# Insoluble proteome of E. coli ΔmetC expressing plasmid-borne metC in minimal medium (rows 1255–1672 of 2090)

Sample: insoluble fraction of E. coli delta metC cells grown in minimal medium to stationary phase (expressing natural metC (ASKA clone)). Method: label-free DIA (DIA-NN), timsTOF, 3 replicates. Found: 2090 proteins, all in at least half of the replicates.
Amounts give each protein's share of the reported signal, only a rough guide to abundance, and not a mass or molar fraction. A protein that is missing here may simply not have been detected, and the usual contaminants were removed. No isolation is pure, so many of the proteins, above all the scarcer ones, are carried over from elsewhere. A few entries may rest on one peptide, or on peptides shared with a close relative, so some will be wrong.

rank,gene_name,protein_name,share (ppm),detected_in
1255,rclB,Uncharacterized protein RclB,69,3/3
1256,era,GTPase Era,69,3/3
1257,sbmC,DNA gyrase inhibitor,69,3/3
1258,fes,Iron(III) enterobactin esterase,69,3/3
1259,yjjA,Uncharacterized protein YjjA,69,3/3
1260,mpl,"UDP-N-acetylmuramate--L-alanyl-gamma-D-glutamyl-meso-2,6-diaminoheptandioate ligase",68,3/3
1261,eutL,Bacterial microcompartment shell protein EutL,68,3/3
1262,kdgK,2-dehydro-3-deoxygluconokinase,68,3/3
1263,ymdB,O-acetyl-ADP-ribose deacetylase,68,3/3
1264,ligA,DNA ligase,68,3/3
1265,yeiR,Zinc chaperone YeiR,67,3/3
1266,ftsP,Cell division protein FtsP,67,3/3
1267,kefC,Glutathione-regulated potassium-efflux system protein KefC,67,3/3
1268,dgcI,Probable diguanylate cyclase DgcI,67,3/3
1269,elaA,Protein ElaA,67,3/3
1270,yciH,Uncharacterized protein YciH,67,3/3
1271,trmD,tRNA (guanine-N(1)-)-methyltransferase,67,3/3
1272,rng,Ribonuclease G,67,3/3
1273,kefB,Glutathione-regulated potassium-efflux system protein KefB,67,3/3
1274,mngR,Mannosyl-D-glycerate transport/metabolism system repressor MngR,67,3/3
1275,fliD,Flagellar hook-associated protein 2,67,3/3
1276,narH,Respiratory nitrate reductase 1 beta chain,67,3/3
1277,nanR,HTH-type transcriptional repressor NanR,67,3/3
1278,ygiB,UPF0441 protein YgiB,67,3/3
1279,murE,"UDP-N-acetylmuramoyl-L-alanyl-D-glutamate--2,6-diaminopimelate ligase",67,3/3
1280,ygeR,Uncharacterized lipoprotein YgeR,67,3/3
1281,rsxC,Ion-translocating oxidoreductase complex subunit C,66,3/3
1282,fimG,Protein FimG,66,3/3
1283,ispA,Farnesyl diphosphate synthase,66,3/3
1284,ansA,L-asparaginase 1,66,3/3
1285,tusE,Sulfurtransferase TusE,66,3/3
1286,trxC,Thioredoxin 2,66,3/3
1287,waaF,Lipopolysaccharide heptosyltransferase 2,65,3/3
1288,cycA,D-serine/D-alanine/glycine transporter,65,3/3
1289,flgG,Flagellar basal-body rod protein FlgG,65,3/3
1290,frmA,S-(hydroxymethyl)glutathione dehydrogenase,65,3/3
1291,ymgD,Uncharacterized protein YmgD,65,3/3
1292,ycgL,Protein YcgL,65,3/3
1293,oppC,Oligopeptide transport system permease protein OppC,65,3/3
1294,rbsA,Ribose import ATP-binding protein RbsA,65,3/3
1295,malQ,4-alpha-glucanotransferase,65,3/3
1296,mdtK,Multidrug resistance protein MdtK,64,3/3
1297,fruK,1-phosphofructokinase,64,3/3
1298,glgX,Glycogen debranching enzyme,64,3/3
1299,rlmJ,Ribosomal RNA large subunit methyltransferase J,64,3/3
1300,ribB,"3,4-dihydroxy-2-butanone 4-phosphate synthase",64,3/3
1301,curA,NADPH-dependent curcumin reductase,64,3/3
1302,yfcD,Uncharacterized Nudix hydrolase YfcD,64,3/3
1303,btuD,Vitamin B12 import ATP-binding protein BtuD,64,3/3
1304,gph,Phosphoglycolate phosphatase,64,3/3
1305,yigI,Medium/long-chain acyl-CoA thioesterase YigI,64,3/3
1306,pldA,Phospholipase A1,64,3/3
1307,nhaB,Na(+)/H(+) antiporter NhaB,63,3/3
1308,diaA,DnaA initiator-associating protein DiaA,63,3/3
1309,yjhU,Uncharacterized transcriptional regulator YjhU,63,3/3
1310,rlmN,Dual-specificity RNA methyltransferase RlmN,63,3/3
1311,yhdE,dTTP/UTP pyrophosphatase,63,3/3
1312,ydgJ,Uncharacterized oxidoreductase YdgJ,63,3/3
1313,yggT,Uncharacterized protein YggT,63,3/3
1314,yfcF,Glutathione S-transferase YfcF,63,3/3
1315,nadR,Trifunctional NAD biosynthesis/regulator protein NadR,63,3/3
1316,yhaJ,Probable HTH-type transcriptional regulator YhaJ,63,3/3
1317,gatD,Galactitol 1-phosphate 5-dehydrogenase,63,3/3
1318,yigB,5-amino-6-(5-phospho-D-ribitylamino)uracil phosphatase YigB,63,3/3
1319,ybeY,Endoribonuclease YbeY,62,3/3
1320,ybfA,Uncharacterized protein YbfA,62,3/3
1321,nanM,N-acetylneuraminate epimerase,62,3/3
1322,pepP,Xaa-Pro aminopeptidase,62,3/3
1323,yajD,Putative HNH nuclease YajD,62,3/3
1324,add,Adenosine deaminase,62,3/3
1325,ugpQ,"Glycerophosphodiester phosphodiesterase, cytoplasmic",62,3/3
1326,pdxJ,Pyridoxine 5'-phosphate synthase,62,3/3
1327,nfo,Endonuclease 4,62,3/3
1328,pncB,Nicotinate phosphoribosyltransferase,61,3/3
1329,priB,Replication restart protein PriB,61,3/3
1330,evgA,DNA-binding transcriptional activator EvgA,61,3/3
1331,baeS,Signal transduction histidine-protein kinase BaeS,61,3/3
1332,plsC,1-acyl-sn-glycerol-3-phosphate acyltransferase,61,3/3
1333,narG,Respiratory nitrate reductase 1 alpha chain,61,3/3
1334,yffS,Uncharacterized protein YffS,61,3/3
1335,yfiH,Purine nucleoside phosphorylase YfiH,61,3/3
1336,garR,2-hydroxy-3-oxopropionate reductase,61,3/3
1337,fdoG,Formate dehydrogenase-O major subunit,61,3/3
1338,pheP,Phenylalanine-specific permease,61,3/3
1339,fadI,3-ketoacyl-CoA thiolase FadI,61,3/3
1340,rspR,HTH-type transcriptional repressor RspR,61,3/3
1341,relB,Antitoxin RelB,61,3/3
1342,prfC,Peptide chain release factor RF3,61,3/3
1343,rapA,RNA polymerase-associated protein RapA,60,3/3
1344,coaBC,Coenzyme A biosynthesis bifunctional protein CoaBC,60,3/3
1345,queF,NADPH-dependent 7-cyano-7-deazaguanine reductase,60,3/3
1346,nei,Endonuclease 8,60,3/3
1347,yibQ,Uncharacterized protein YibQ,60,3/3
1348,amiB,N-acetylmuramoyl-L-alanine amidase AmiB,60,3/3
1349,dppB,Dipeptide transport system permease protein DppB,60,3/3
1350,rapZ,RNase adapter protein RapZ,60,3/3
1351,prfA,Peptide chain release factor RF1,60,3/3
1352,ybjL,Putative transport protein YbjL,60,3/3
1353,valS,Valine--tRNA ligase,60,3/3
1354,lysU,"Lysine--tRNA ligase, heat inducible",60,3/3
1355,ampD,"1,6-anhydro-N-acetylmuramyl-L-alanine amidase AmpD",60,3/3
1356,ccmA,Cytochrome c biogenesis ATP-binding export protein CcmA,60,3/3
1357,katE,Catalase HPII,59,3/3
1358,gabT,4-aminobutyrate aminotransferase GabT,59,3/3
1359,ygiF,Inorganic triphosphatase,59,3/3
1360,mukE,Chromosome partition protein MukE,59,3/3
1361,ycbX,Uncharacterized protein YcbX,59,3/3
1362,racR,DNA-binding transcriptional repressor RacR,59,3/3
1363,dusA,tRNA-dihydrouridine(20/20a) synthase,59,3/3
1364,yecA,Uncharacterized protein YecA,58,3/3
1365,ygiC,Putative acid--amine ligase YgiC,58,3/3
1366,entF,Enterobactin synthase component F,58,2/3
1367,glcB,Malate synthase G,58,3/3
1368,speG,Spermidine N(1)-acetyltransferase,58,3/3
1369,plsX,Phosphate acyltransferase,58,3/3
1370,fecA,Fe(3+) dicitrate transport protein FecA,58,3/3
1371,yciA,Acyl-CoA thioester hydrolase YciA,58,3/3
1372,mnmA,tRNA-specific 2-thiouridylase MnmA,58,3/3
1373,ydbH,Probable phospholipid transport protein YdbH,58,3/3
1374,hybC,Hydrogenase-2 large chain,58,3/3
1375,obgE,GTPase ObgE/CgtA,57,3/3
1376,mmuM,Homocysteine S-methyltransferase,57,3/3
1377,mfd,Transcription-repair-coupling factor,57,3/3
1378,dhaM,"PEP-dependent dihydroxyacetone kinase, phosphoryl donor subunit DhaM",57,3/3
1379,ybbA,Uncharacterized ABC transporter ATP-binding protein YbbA,57,3/3
1380,smpB,SsrA-binding protein,57,3/3
1381,yobH,Uncharacterized protein YobH,57,3/3
1382,pxpB,5-oxoprolinase subunit B,57,3/3
1383,gcvA,Glycine cleavage system transcriptional activator,57,2/3
1384,yjcE,Uncharacterized Na(+)/H(+) exchanger YjcE,57,3/3
1385,bioD2,ATP-dependent dethiobiotin synthetase BioD 2,57,3/3
1386,mnmE,tRNA modification GTPase MnmE,57,3/3
1387,ybjN,Uncharacterized protein YbjN,57,3/3
1388,gpsA,Glycerol-3-phosphate dehydrogenase [NAD(P)+],56,3/3
1389,yecM,Protein YecM,56,3/3
1390,glpX,"Fructose-1,6-bisphosphatase 1 class 2",56,3/3
1391,yeiG,S-formylglutathione hydrolase YeiG,56,2/3
1392,envZ,Sensor histidine kinase EnvZ,56,3/3
1393,rluB,Ribosomal large subunit pseudouridine synthase B,56,3/3
1394,pdhR,Pyruvate dehydrogenase complex repressor,56,3/3
1395,yfhG,Uncharacterized protein YfhG,56,3/3
1396,kup,Low affinity potassium transport system protein Kup,56,3/3
1397,cheW,Chemotaxis protein CheW,56,3/3
1398,glk,Glucokinase,56,3/3
1399,lpxB,Lipid-A-disaccharide synthase,56,3/3
1400,fabY,Probable acyltransferase FabY,55,3/3
1401,gabD,Succinate-semialdehyde dehydrogenase [NADP(+)] GabD,55,3/3
1402,gcvP,Glycine dehydrogenase (decarboxylating),55,3/3
1403,mdtA,Multidrug resistance protein MdtA,55,3/3
1404,pssA,CDP-diacylglycerol--serine O-phosphatidyltransferase PssA,55,3/3
1405,xynR,HTH-type transcriptional regulator XynR,55,3/3
1406,ubiF,3-demethoxyubiquinol 3-hydroxylase,55,3/3
1407,hxpA,Hexitol phosphatase A,55,3/3
1408,gltP,Proton/glutamate-aspartate symporter,55,3/3
1409,ung,Uracil-DNA glycosylase,54,3/3
1410,macB,Macrolide export ATP-binding/permease protein MacB,54,3/3
1411,modE,DNA-binding transcriptional dual regulator ModE,54,3/3
1412,agaR,Putative aga operon transcriptional repressor,54,3/3
1413,sapD,Putrescine export system ATP-binding protein SapD,54,3/3
1414,nudC,NAD-capped RNA hydrolase NudC,54,3/3
1415,ydjY,Uncharacterized protein YdjY,54,3/3
1416,yrfF,Putative membrane protein IgaA homolog,54,3/3
1417,ygeA,Broad specificity amino-acid racemase YgeA,54,3/3
1418,cutC,PF03932 family protein CutC,54,3/3
1419,yaiA,Uncharacterized protein YaiA,54,3/3
1420,betT,High-affinity choline transport protein,54,3/3
1421,mepK,"Peptidoglycan L,D-endopeptidase MepK",54,3/3
1422,ggt,Glutathione hydrolase proenzyme,54,3/3
1423,rob,Right origin-binding protein,53,3/3
1424,barA,Signal transduction histidine-protein kinase BarA,53,3/3
1425,ygiS,Probable deoxycholate-binding periplasmic protein YgiS,53,3/3
1426,trhP,tRNA hydroxylation protein P,53,3/3
1427,ubiI,2-octaprenylphenol hydroxylase,53,3/3
1428,dinI,DNA damage-inducible protein I,53,3/3
1429,bdcR,HTH-type transcriptional repressor BdcR,53,3/3
1430,ybgC,Acyl-CoA thioester hydrolase YbgC,53,3/3
1431,tgt,Queuine tRNA-ribosyltransferase,53,3/3
1432,dppC,Dipeptide transport system permease protein DppC,53,3/3
1433,bioA,Adenosylmethionine-8-amino-7-oxononanoate aminotransferase,52,3/3
1434,hslR,Heat shock protein 15,52,3/3
1435,ycbZ,Putative Lon protease homolog,52,3/3
1436,nuoK,NADH-quinone oxidoreductase subunit K,52,3/3
1437,dnaN,Beta sliding clamp,52,3/3
1438,truB,tRNA pseudouridine synthase B,52,3/3
1439,phnO,Aminoalkylphosphonate N-acetyltransferase,52,3/3
1440,cdd,Cytidine deaminase,52,3/3
1441,purK,N5-carboxyaminoimidazole ribonucleotide synthase,52,3/3
1442,mdaB,NADPH:quinone oxidoreductase MdaB,52,3/3
1443,hemH,Ferrochelatase,52,3/3
1444,cheY,Chemotaxis protein CheY,52,3/3
1445,cpdA,"3',5'-cyclic adenosine monophosphate phosphodiesterase CpdA",52,3/3
1446,otsA,Trehalose-6-phosphate synthase,52,3/3
1447,pxpC,5-oxoprolinase subunit C,51,3/3
1448,aroP,Aromatic amino acid transport protein AroP,51,2/3
1449,galE,UDP-glucose 4-epimerase,51,3/3
1450,tsr,Methyl-accepting chemotaxis protein I,51,3/3
1451,gldA,Glycerol dehydrogenase,51,3/3
1452,iscR,HTH-type transcriptional regulator IscR,51,3/3
1453,ydhQ,Protein YdhQ,51,3/3
1454,fadR,Fatty acid metabolism regulator protein,51,3/3
1455,murC,UDP-N-acetylmuramate--L-alanine ligase,50,3/3
1456,gcvH,Glycine cleavage system H protein,50,3/3
1457,digH,Glycosyl hydrolase DigH,50,3/3
1458,ybhF,Probable multidrug ABC transporter ATP-binding protein YbhF,50,3/3
1459,cnu,OriC-binding nucleoid-associated protein,50,3/3
1460,gfcE,Putative polysaccharide export protein GfcE,50,3/3
1461,gloB,Hydroxyacylglutathione hydrolase GloB,50,3/3
1462,ucpA,Oxidoreductase UcpA,50,3/3
1463,tsaD,tRNA N6-adenosine threonylcarbamoyltransferase,50,3/3
1464,pmrD,Signal transduction protein PmrD,50,3/3
1465,ychO,Uncharacterized protein YchO,50,3/3
1466,thiF,Sulfur carrier protein ThiS adenylyltransferase,50,3/3
1467,clpS,ATP-dependent Clp protease adapter protein ClpS,50,3/3
1468,ycaK,Uncharacterized NAD(P)H oxidoreductase YcaK,50,3/3
1469,ycgN,UPF0260 protein YcgN,50,2/3
1470,dapF,Diaminopimelate epimerase,49,3/3
1471,selA,L-seryl-tRNA(Sec) selenium transferase,49,3/3
1472,yjiA,Zinc chaperone YjiA,49,3/3
1473,ispU,"Ditrans,polycis-undecaprenyl-diphosphate synthase ((2E,6E)-farnesyl-diphosphate specific)",49,3/3
1474,blc,Outer membrane lipoprotein Blc,49,3/3
1475,parE,DNA topoisomerase 4 subunit B,49,2/3
1476,uhpA,Transcriptional regulatory protein UhpA,49,3/3
1477,epd,D-erythrose-4-phosphate dehydrogenase,49,3/3
1478,csdE,Sulfur acceptor protein CsdE,49,3/3
1479,kefG,Glutathione-regulated potassium-efflux system ancillary protein KefG,48,3/3
1480,nagA,N-acetylglucosamine-6-phosphate deacetylase,48,3/3
1481,cvrA,K(+)/H(+) antiporter NhaP2,48,3/3
1482,cpxP,Periplasmic protein CpxP,48,3/3
1483,yejK,Nucleoid-associated protein YejK,48,3/3
1484,yjgR,Uncharacterized protein YjgR,48,3/3
1485,mukF,Chromosome partition protein MukF,48,3/3
1486,glpK,Glycerol kinase,48,3/3
1487,glpQ,"Glycerophosphodiester phosphodiesterase, periplasmic",48,3/3
1488,dcp,Dipeptidyl carboxypeptidase,48,3/3
1489,yghJ,Putative lipoprotein AcfD homolog,48,3/3
1490,trmL,tRNA (cytidine(34)-2'-O)-methyltransferase,48,3/3
1491,yhjG,AsmA family protein YhjG,47,3/3
1492,ispD,2-C-methyl-D-erythritol 4-phosphate cytidylyltransferase,47,3/3
1493,mobA,Molybdenum cofactor guanylyltransferase,47,3/3
1494,tsaB,tRNA threonylcarbamoyladenosine biosynthesis protein TsaB,47,3/3
1495,flgE,Flagellar hook protein FlgE,47,2/3
1496,deoA,Thymidine phosphorylase,47,3/3
1497,trmH,tRNA (guanosine(18)-2'-O)-methyltransferase,47,3/3
1498,yfaZ,Outer membrane protein YfaZ,47,2/3
1499,hcxA,Hydroxycarboxylate dehydrogenase A,47,3/3
1500,dgkA,Diacylglycerol kinase,47,3/3
1501,malP,Maltodextrin phosphorylase,47,2/3
1502,ynfF,Probable dimethyl sulfoxide reductase chain YnfF,47,2/3
1503,mepA,Penicillin-insensitive murein endopeptidase,47,3/3
1504,yniA,Probable ketoamine kinase YniA,47,3/3
1505,dapE,Succinyl-diaminopimelate desuccinylase,47,3/3
1506,ymjA,Uncharacterized protein YmjA,47,3/3
1507,grxA,Glutaredoxin 1,47,3/3
1508,pgpC,Phosphatidylglycerophosphatase C,47,2/3
1509,ubiJ,Ubiquinone biosynthesis accessory factor UbiJ,46,3/3
1510,ybdL,Methionine aminotransferase,46,3/3
1511,gntR,HTH-type transcriptional regulator GntR,46,3/3
1512,yccS,Inner membrane protein YccS,46,3/3
1513,folC,Dihydrofolate synthase/folylpolyglutamate synthase,46,3/3
1514,flgM,Negative regulator of flagellin synthesis,46,3/3
1515,ycjW,Uncharacterized HTH-type transcriptional regulator YcjW,46,3/3
1516,cobS,Adenosylcobinamide-GDP ribazoletransferase,46,2/3
1517,rlmE,Ribosomal RNA large subunit methyltransferase E,46,3/3
1518,trmA,tRNA/tmRNA (uracil-C(5))-methyltransferase,46,3/3
1519,ilvA,L-threonine dehydratase biosynthetic IlvA,46,3/3
1520,nudJ,Phosphatase NudJ,46,3/3
1521,lolC,Lipoprotein-releasing system transmembrane protein LolC,46,3/3
1522,hmp,Flavohemoprotein,45,3/3
1523,yceM,Putative oxidoreductase YceM,45,3/3
1524,pdxI,Pyridoxine 4-dehydrogenase,45,3/3
1525,mrr,Type IV methyl-directed restriction enzyme EcoKMrr,45,3/3
1526,ebgR,HTH-type transcriptional regulator EbgR,45,3/3
1527,nanA,N-acetylneuraminate lyase,45,3/3
1528,nudK,GDP-mannose pyrophosphatase,45,2/3
1529,putP,Sodium/proline symporter,45,3/3
1530,bioB,Biotin synthase,45,3/3
1531,sthA,Soluble pyridine nucleotide transhydrogenase,45,3/3
1532,flk,Flagellar regulator flk,45,3/3
1533,tdh,L-threonine 3-dehydrogenase,45,3/3
1534,rsxB,Ion-translocating oxidoreductase complex subunit B,45,2/3
1535,rfaH,Transcription antitermination protein RfaH,45,3/3
1536,ftsL,Cell division protein FtsL,45,3/3
1537,ybhA,Pyridoxal phosphate phosphatase YbhA,45,3/3
1538,rlmF,Ribosomal RNA large subunit methyltransferase F,44,3/3
1539,dnaC,Replicative helicase loader DnaC,44,3/3
1540,syd,Protein Syd,44,3/3
1541,yhbW,Luciferase-like monooxygenase,44,3/3
1542,ftsK,DNA translocase FtsK,44,3/3
1543,rsmA,Ribosomal RNA small subunit methyltransferase A,44,3/3
1544,smrB,Ribosome rescue factor SmrB,44,3/3
1545,gmhB,"D-glycero-beta-D-manno-heptose-1,7-bisphosphate 7-phosphatase",44,3/3
1546,potC,Spermidine/putrescine transport system permease protein PotC,44,3/3
1547,yhjD,Inner membrane protein YhjD,44,3/3
1548,dsbD,Thiol:disulfide interchange protein DsbD,44,3/3
1549,secF,Protein translocase subunit SecF,44,3/3
1550,surE,5'/3'-nucleotidase SurE,44,3/3
1551,modC,Molybdenum import ATP-binding protein ModC,44,3/3
1552,yeaG,Serine/threonine kinase YeaG,44,3/3
1553,fepD,Ferric enterobactin transport system permease protein FepD,44,2/3
1554,malM,Maltose operon periplasmic protein,43,3/3
1555,ugpC,sn-glycerol-3-phosphate import ATP-binding protein UgpC,43,3/3
1556,evgS,Sensor protein EvgS,43,3/3
1557,lasT,Uncharacterized tRNA/rRNA methyltransferase LasT,43,3/3
1558,sfsA,Sugar fermentation stimulation protein A,43,3/3
1559,glpR,Glycerol-3-phosphate regulon repressor,43,3/3
1560,ybhP,Uncharacterized protein YbhP,43,3/3
1561,narX,Nitrate/nitrite sensor protein NarX,42,3/3
1562,mnmG,tRNA uridine 5-carboxymethylaminomethyl modification enzyme MnmG,42,3/3
1563,folK,2-amino-4-hydroxy-6-hydroxymethyldihydropteridine pyrophosphokinase,42,2/3
1564,chaB,Putative cation transport regulator ChaB,42,3/3
1565,yniB,Uncharacterized protein YniB,42,3/3
1566,tadA,tRNA-specific adenosine deaminase,42,3/3
1567,lolE,Lipoprotein-releasing system transmembrane protein LolE,42,3/3
1568,fdoH,Formate dehydrogenase-O iron-sulfur subunit,42,3/3
1569,cysE,Serine acetyltransferase,42,3/3
1570,yqaB,Fructose-1-phosphate phosphatase YqaB,42,3/3
1571,yafV,Omega-amidase YafV,42,3/3
1572,dsbB,Disulfide bond formation protein B,42,3/3
1573,fliM,Flagellar motor switch protein FliM,41,3/3
1574,prlF,Antitoxin PrlF,41,3/3
1575,trkA,Trk system potassium uptake protein TrkA,41,3/3
1576,thiS,Sulfur carrier protein ThiS,41,3/3
1577,ptsP,Phosphoenolpyruvate-dependent phosphotransferase system,41,3/3
1578,lpxC,UDP-3-O-acyl-N-acetylglucosamine deacetylase,41,3/3
1579,eutB,Ethanolamine ammonia-lyase large subunit,41,3/3
1580,modF,ABC transporter ATP-binding protein ModF,41,3/3
1581,uup,ATP-binding protein Uup,41,2/3
1582,ycfS,"Probable L,D-transpeptidase YcfS",41,3/3
1583,fdhE,Protein FdhE,41,3/3
1584,ybjS,Uncharacterized protein YbjS,41,3/3
1585,flgL,Flagellar hook-associated protein 3,40,3/3
1586,yhhW,"Quercetin 2,3-dioxygenase",40,3/3
1587,yheO,Uncharacterized protein YheO,40,3/3
1588,ubiB,Probable protein kinase UbiB,40,3/3
1589,sufD,Iron-sulfur cluster assembly protein SufD,40,3/3
1590,msrP,Protein-methionine-sulfoxide reductase catalytic subunit MsrP,40,3/3
1591,yoaF,Uncharacterized protein YoaF,40,3/3
1592,fsaA,Fructose-6-phosphate aldolase 1,40,3/3
1593,ampE,Protein AmpE,39,3/3
1594,yjbJ,UPF0337 protein YjbJ,39,3/3
1595,kdpD,Sensor protein KdpD,39,3/3
1596,uxaC,Uronate isomerase,39,2/3
1597,uhpB,Signal transduction histidine-protein kinase/phosphatase UhpB,39,3/3
1598,acpS,Holo-[acyl-carrier-protein] synthase,39,3/3
1599,dnaA,Chromosomal replication initiator protein DnaA,39,3/3
1600,helD,DNA helicase IV,39,3/3
1601,dgoR,Galactonate operon transcriptional repressor,39,3/3
1602,panZ,PanD regulatory factor,39,3/3
1603,panE,2-dehydropantoate 2-reductase,39,3/3
1604,kbl,2-amino-3-ketobutyrate coenzyme A ligase,39,3/3
1605,apaH,Bis(5'-nucleosyl)-tetraphosphatase [symmetrical],39,3/3
1606,hfq,RNA-binding protein Hfq,39,3/3
1607,phoR,Phosphate regulon sensor protein PhoR,39,3/3
1608,iadA,Isoaspartyl dipeptidase,39,3/3
1609,wecE,"dTDP-4-amino-4,6-dideoxygalactose transaminase",39,3/3
1610,prkB,Probable phosphoribulokinase,39,2/3
1611,tusB,Protein TusB,39,3/3
1612,cutA,Divalent-cation tolerance protein CutA,39,3/3
1613,cstA,Peptide transporter CstA,38,3/3
1614,yahJ,Uncharacterized protein YahJ,38,3/3
1615,moeA,Molybdopterin molybdenumtransferase,38,3/3
1616,zapE,Cell division protein ZapE,38,3/3
1617,yidQ,Uncharacterized protein YidQ,38,3/3
1618,murB,UDP-N-acetylenolpyruvoylglucosamine reductase,38,3/3
1619,ynaI,Low conductance mechanosensitive channel YnaI,38,3/3
1620,nudF,ADP-ribose pyrophosphatase,38,3/3
1621,coaE,Dephospho-CoA kinase,38,3/3
1622,alr,"Alanine racemase, biosynthetic",38,3/3
1623,cysZ,Sulfate transporter CysZ,38,3/3
1624,ybiV,Sugar phosphatase YbiV,38,3/3
1625,queE,7-carboxy-7-deazaguanine synthase,38,3/3
1626,deoR,Deoxyribose operon repressor,38,3/3
1627,rsmG,Ribosomal RNA small subunit methyltransferase G,38,3/3
1628,queA,S-adenosylmethionine:tRNA ribosyltransferase-isomerase,38,3/3
1629,fucU,L-fucose mutarotase,38,3/3
1630,ais,Lipopolysaccharide core heptose(II)-phosphate phosphatase,37,3/3
1631,cueR,HTH-type transcriptional regulator CueR,37,3/3
1632,lptG,Lipopolysaccharide export system permease protein LptG,37,3/3
1633,lpxL,Lipid A biosynthesis lauroyltransferase,37,3/3
1634,btuR,Corrinoid adenosyltransferase,37,3/3
1635,yegH,UPF0053 protein YegH,37,2/3
1636,rbsD,D-ribose pyranase,37,3/3
1637,yjaG,Uncharacterized protein YjaG,37,3/3
1638,ycaO,Ribosomal protein S12 methylthiotransferase accessory factor YcaO,37,3/3
1639,yfjD,UPF0053 inner membrane protein YfjD,36,3/3
1640,yicN,Uncharacterized protein YicN,36,3/3
1641,ispH,4-hydroxy-3-methylbut-2-enyl diphosphate reductase,36,3/3
1642,yafC,Uncharacterized HTH-type transcriptional regulator YafC,36,3/3
1643,ynfC,UPF0257 lipoprotein YnfC,36,3/3
1644,lnt,Apolipoprotein N-acyltransferase,36,3/3
1645,tam,Trans-aconitate 2-methyltransferase,36,3/3
1646,ribD,Riboflavin biosynthesis protein RibD,36,3/3
1647,rlhA,23S rRNA 5-hydroxycytidine C2501 synthase,36,3/3
1648,thiL,Thiamine-monophosphate kinase,36,3/3
1649,waaG,Lipopolysaccharide glucosyltransferase WaaG,36,3/3
1650,yiaJ,DNA-binding transcriptional repressor YiaJ,36,3/3
1651,atl,DNA base-flipping protein,36,3/3
1652,ybdF,Uncharacterized protein YbdF,36,3/3
1653,hrpA,ATP-dependent RNA helicase HrpA,35,3/3
1654,pcnB,Poly(A) polymerase I,35,3/3
1655,yqjG,Glutathionyl-hydroquinone reductase YqjG,35,3/3
1656,lplA,Lipoate-protein ligase A,35,3/3
1657,ydcS,Bifunctional polyhydroxybutyrate synthase / ABC transporter periplasmic binding protein,35,3/3
1658,opgE,Phosphoethanolamine transferase OpgE,35,3/3
1659,glpG,Rhomboid protease GlpG,35,3/3
1660,ybhK,Putative gluconeogenesis factor,35,3/3
1661,csdA,Cysteine desulfurase CsdA,35,3/3
1662,oppB,Oligopeptide transport system permease protein OppB,35,3/3
1663,ysgA,Putative carboxymethylenebutenolidase,35,3/3
1664,yfbS,Uncharacterized transporter YfbS,34,2/3
1665,malK,Maltose/maltodextrin import ATP-binding protein MalK,34,3/3
1666,aspA,Aspartate ammonia-lyase,34,3/3
1667,yegD,Uncharacterized chaperone protein YegD,34,3/3
1668,ubiC,Chorismate pyruvate-lyase,34,3/3
1669,rpoN,RNA polymerase sigma-54 factor,34,3/3
1670,yjjV,Uncharacterized metal-dependent hydrolase YjjV,34,3/3
1671,hybO,Hydrogenase-2 small chain,34,3/3
1672,sufE,Cysteine desulfuration protein SufE,34,3/3